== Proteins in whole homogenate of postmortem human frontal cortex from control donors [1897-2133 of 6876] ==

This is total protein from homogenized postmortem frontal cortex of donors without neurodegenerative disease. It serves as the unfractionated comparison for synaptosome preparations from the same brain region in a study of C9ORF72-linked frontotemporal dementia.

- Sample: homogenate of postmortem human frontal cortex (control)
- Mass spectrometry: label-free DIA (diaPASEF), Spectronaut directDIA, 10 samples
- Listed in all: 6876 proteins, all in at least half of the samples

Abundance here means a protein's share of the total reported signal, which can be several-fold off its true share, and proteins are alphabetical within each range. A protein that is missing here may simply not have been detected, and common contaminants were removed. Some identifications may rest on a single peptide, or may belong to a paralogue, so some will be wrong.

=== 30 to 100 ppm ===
symbol	accession
ACAN	P16112
ADAM22	Q9P0K1
ADK	P55263
AKR1C3	P42330
AMER2	Q8N7J2
AP3M1	Q9Y2T2
AP3S1	Q92572
APMAP	Q9HDC9
APOB	P04114
ARMC1	Q9NVT9
ARPC1B	O15143
ARRB2	P32121
ASL	P04424
ASPSCR1	Q9BZE9
ATG7	O95352
ATP2B3	Q16720
ATP5MK	Q96IX5
ATP8A1	Q9Y2Q0
ATPAF1	Q5TC12
B4GAT1	O43505
BCAT1	P54687
BCKDHB	P21953
BOP1	Q14137
BTF3L4	Q96K17
BZW2	Q9Y6E2
C8orf82	Q6P1X6
CACNB4	O00305
CADM1	Q9BY67
CAMSAP3	Q9P1Y5
CARMIL1	Q5VZK9
CARS2	Q9HA77
CBR3	O75828
CCDC22	O60826
CCDC50	Q8IVM0
CDV3	Q9UKY7
CHCHD3	Q9NX63
CHDH	Q8NE62
CHMP2B	Q9UQN3
CHMP7	Q8WUX9
CLASP1	Q7Z460
CLYBL	Q8N0X4
CNTFR	P26992
COA6	Q5JTJ3
COMT	P21964
CORO2A	Q92828
CP	P00450
CUL1	Q13616
CYB5R1	Q9UHQ9
D2HGDH	Q8N465
DEK	P35659
DHRS11	Q6UWP2
DHRS7	Q9Y394
DIRAS1	O95057
DNAJB2	P25686
DNAJC8	O75937
DOC2A	Q14183
DPP3	Q9NY33
DST	Q03001
DYNLT3	P51808
ECPAS	Q5VYK3
EI24	O14681
EIF2AK2	P19525
EIF3D	O15371
EIF3H	O15372
EIF6	P56537
ELMO1	Q92556
ENAH	Q8N8S7
ENDOD1	O94919
EXOC6B	Q9Y2D4
FRZB	Q92765
FXYD7	P58549
GAA	P10253
GCA	P28676
GDAP1L1	Q96MZ0
GIT2	Q14161
GMDS	O60547
GSTA4	O15217
GSTT1	P30711
GUCY1B1	Q02153
H1-5	P16401
HDGF	P51858
HMGCLL1	Q8TB92
HRG	P04196
HTRA2	O43464
IARS1	P41252
IBA57	Q5T440
IRGQ	Q8WZA9
ITPA	Q9BY32
ITPKB	P27987
JUP	P14923
KATNB1	Q9BVA0
KPNA3	O00505
LAMP2	P13473
LAMTOR3	Q9UHA4
LARS1	Q9P2J5
LGALS3BP	Q08380
LIMS1	P48059
LLGL1	Q15334
LRP1	Q07954
LRRC40	Q9H9A6
LYRM7	Q5U5X0
MAGI2	Q86UL8
MAP1LC3B2/MAP1LC3B	A6NCE7
MAP4K4	O95819
MAPK9	P45984
MARS1	P56192
MAST4	O15021
MCC	P23508
MESD	Q14696
METAP2	P50579
MGST3	O14880
MIGA2	Q7L4E1
MINK1	Q8N4C8
MLEC	Q14165
MOB1B	Q7L9L4
MPI	P34949
MRPL38	Q96DV4
MRPL58	Q14197
MRPS23	Q9Y3D9
MRPS26	Q9BYN8
MRPS6	P82932
MTAP	Q13126
MTCL2	O94964
MTCL3	Q5TF21
MTPN	P58546
MTSS2	Q765P7
MYADM	Q96S97
NDUFA8	P51970
NDUFAB1	O14561
NDUFV3	P56181
NLGN2	Q8NFZ4
NNT	Q13423
NPC2	P61916
NT5DC1	Q5TFE4
NUDCD3	Q8IVD9
NUDT9	Q9BW91
OLFM1	Q99784
OSGEP	Q9NPF4
PAK3	O75914
PALM2AKAP2	Q9Y2D5
PANK2	Q9BZ23
PDK2	Q15119
PFDN5	Q99471
PIP5K1A	Q99755
PLPP3	O14495
PMPCB	O75439
PNPLA4	P41247
PPIH	O43447
PPM1B	O75688
PPM1F	P49593
PPP3R1	P63098
PRCP	P42785
PRPS2	P11908
PSMD9	O00233
PSMF1	Q92530
PTN	P21246
PTPN23	Q9H3S7
RAB11FIP5	Q9BXF6
RAB12	Q6IQ22
RAB23	Q9ULC3
RAB31	Q13636
RAE1	P78406
RAP1A	P62834
RASA1	P20936
RASAL1	O95294
RBM12	Q9NTZ6
RBM39	Q14498
RDH14	Q9HBH5
REEP2	Q9BRK0
RIMBP2	O15034
RIMS1	Q86UR5
RNMT	O43148
RPLP2	P05387
RPS20	P60866
RPS24	P62847
RPS6KA2	Q15349
RRAGD	Q9NQL2
S100A11	P31949
SAR1B	Q9Y6B6
SAT2	Q96F10
SCAMP5	Q8TAC9
SDCBP	O00560
SEC14L1	Q92503
SERPING1	P05155
SESN1	Q9Y6P5
SF3B1	O75533
SF3B2	Q13435
SF3B6	Q9Y3B4
SFXN1	Q9H9B4
SGTB	Q96EQ0
SHANK3	Q9BYB0
SIGLEC16	A6NMB1
SIPA1	Q96FS4
SLC25A22	Q9H936
SLC4A1	P02730
SLC4A10	Q6U841
SLC4A4	Q9Y6R1
SLC6A1	P30531
SNTB1	Q13884
SNX27	Q96L92
SPON1	Q9HCB6
SPR	P35270
SPRYD4	Q8WW59
SRP9	P49458
SRSF10	O75494
SRSF5	Q13243
STAU1	O95793
STK38L	Q9Y2H1
SUCLG2	Q96I99
SUPV3L1	Q8IYB8
TAOK1	Q7L7X3
TBC1D10B	Q4KMP7
TBC1D22A	Q8WUA7
TBCD	Q9BTW9
TCEAL3	Q969E4
TECPR2	O15040
TNC	P24821
TNPO1	Q92973
TOM1	O60784
TRAPPC4	Q9Y296
TTC7B	Q86TV6
TTR	P02766
TUB	P50607
TXNRD2	Q9NNW7
UBE2Z	Q9H832
UBFD1	O14562
UBL5	Q9BZL1
UBQLN1	Q9UMX0
UPF1	Q92900
UQCC1	Q9NVA1
UQCRQ	O14949
VTI1A	Q96AJ9
VWA5A	O00534
WBP11	Q9Y2W2
ZC2HC1A	Q96GY0
ZC3H13	Q5T200
ZFR	Q96KR1